# S-ribosylhomocysteine lyase (luxS), Yersinia pestis [Q8ZBU3]

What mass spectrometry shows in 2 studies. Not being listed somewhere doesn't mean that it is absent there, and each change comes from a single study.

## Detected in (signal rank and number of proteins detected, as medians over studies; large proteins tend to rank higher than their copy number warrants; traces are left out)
  cultured cells	rank 300 of 1600 (1 study)
  flea proventriculus (Yersinia pestis with Xenopsylla cheopis)	rank 480 of 1300 (1 study)

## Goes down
  hdfR deletion vs wild type, grown at 37 °C — Yersinia pestis KIM10+ grown in LB broth at 37 °C to mid-exponential phase — 1.6× (n=5)